== Trypanosoma brucei Tb927.9.13490 – metallo-peptidase, Clan MG, Family M24 ==

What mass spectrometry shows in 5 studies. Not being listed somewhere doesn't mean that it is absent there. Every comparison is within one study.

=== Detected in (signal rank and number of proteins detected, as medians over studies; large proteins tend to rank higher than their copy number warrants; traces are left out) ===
  cultured cells: #730 of 3700 (3 studies, 600 to 1900)
  bloodstream form: #1300 of 3900 (1 study)

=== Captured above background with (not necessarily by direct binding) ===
  ALPH1-TurboID (endogenous) vs parental cells without TurboID [streptavidin pull-downs from procyclic Trypanosoma brucei cells]: quantified only in ALPH1 endogenous (n=2)